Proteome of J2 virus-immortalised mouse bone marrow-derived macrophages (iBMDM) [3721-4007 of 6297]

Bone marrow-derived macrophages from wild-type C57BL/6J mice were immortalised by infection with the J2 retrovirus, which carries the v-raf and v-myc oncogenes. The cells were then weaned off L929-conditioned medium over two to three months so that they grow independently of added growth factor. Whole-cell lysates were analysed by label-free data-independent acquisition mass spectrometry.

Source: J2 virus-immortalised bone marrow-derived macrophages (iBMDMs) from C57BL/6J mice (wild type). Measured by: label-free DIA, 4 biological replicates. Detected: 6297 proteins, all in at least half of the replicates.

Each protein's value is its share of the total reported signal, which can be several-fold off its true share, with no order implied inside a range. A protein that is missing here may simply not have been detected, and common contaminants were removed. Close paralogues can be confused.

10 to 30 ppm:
Abl2
Acbd6
Actbl2
Actr10
Ahsa2
Ak1
Akap8l
Aldh3a2
Amfr
Anapc2
Anks1a
Ap2s1
Arhgap10
Arid3a
Arl6ip1
Arl6ip6
Armcx3
Arsb
Arsg
Asap1
Atad2
Atf2
Atg12
Aurkb
Bad
Bag3
Bcl7c
Bicd2
Bles03
Bmp2k
Bnip3l
Bub1b
Calm1/Calm2/Calm3
Camk2g
Carm1
Cars2
Cbr3
Ccdc134
Cdc42bpb
Cdk6
Cenpa
Cers5
Cetn3
Chchd7
Chd1l
Chp1
Cic
Cip2a
Cnot10
Cog3
Commd10
Commd7
Coq4
Cpeb4
Cpped1
Crat
Crot
Crtc2
Csnk1e
Cyp4v2
Cyth4
D3Ertd751e
Dbr1
Dcp1a
Ddx49
Ddx50
Dgat1
Dlgap4
Dlgap5
Dnajb12
Dnajc17
Dpp9
Dtnbp1
Dynlt1
Eepd1
Ehmt2
Ell
Ep300
Erbin
Ercc6l
Exog
Extl2
Eya3
Ezr
Fahd1
Fam133b
Fam234a
Fcho2
Fhod1
Flrt2
Foxred1
Frmd8
Gabpb2
Gcc2
Get4
Gga3
Ggps1
Gins4
Glmn
Gmeb2
Gne
Gnpat
Gopc
Gpatch8
Gpcpd1
Gtf3c4
Gvin1
Haus1
Hdhd5
Hectd1
Helb
Helz2
Hemk2
Hira
Hltf
Hmgcr
Hsd17b7
Hspa1l
Htt
Ints10
Ipo13
Ireb2
Irf5
Jak1
Kcmf1
Keap1
Kif20a
Kntc1
Lamtor1
Lamtor2
Lgals8
Lhfpl2
Lipt1
Lmf2
Lpcat1
Lpcat3
Madd
Map6
Marchf5
Mars2
Mbd1
Meaf6
Med16
Med18
Med19
Mgat1
Mgme1
Mob2
Naa30
Naf1
Napsa
Ncaph2
Ncor1
Ndufb1
Nedd4l
Nelfcd
Nfatc1
Nfia
Nfkb1
Nme7
Nsrp1
Nsun4
Nudt16
Nudt19
Nup42
Nxt1
Opa3
Orc2
Otud7b
Otulinl
Paip2
Pald1
Parg
Parp14
Pcyox1l
Pdcl3
Pdia5
Pef1
Pgap1
Phf8
Pip4k2b
Pip4p2
Pip5k1a
Plcg1
Pml
Ppcs
Ppfia2
Ppip5k1/Ppip5k2
Ppp2r5e
Ppt2
Prmt7
Psmb9
Pter
Ptges2
Ptgr3
Q8WUR0 – Protein C19orf12 homolog
Rab24
Rad18
Ranbp9
Rbfa
Rbm33
Rbms1
Rcc1l
Reep4
Retreg3
Rfk
Rigi
Rnf13
Rnf181
Rock1
Rpap1
Rsbn1
Rsrc1
Rtn4ip1
Scaf4
Sde2
Sdhd
Serhl
Setd1a
Setd2
Slain2
Slc11a2
Slc25a45
Slc27a4
Slc38a2
Slc39a11
Slc44a2
Slc7a1
Slfn9
Slu7
Smap
Smarcad1
Smarcal1
Smarcd1
Smg9
Spdl1
Sphk2
Spi1
Stag1
Stx16
Stx5
Surf2
Tap1
Tex30
Thg1l
Timeless
Tmem123
Tmem135
Tmem176b
Tmem41a
Tor2a
Tpcn2
Trappc11
Trim14
Trim24
Trim47
Trip4
Trrap
Ttc5
Ttl
Ubap1
Ube2t
Ube4a
Ubr1
Ubr2
Ubxn7
Uckl1
Uhrf2
Uri1
Usf1
Usp16
Usp48
Utp23
Vav3
Wdr11
Wdr7
Wdr70
Xdh
Yeats4
Ythdf1
Zdhhc13
Zmym4
Znf385a
Znf771
Znfx1
Zw10
Zwilch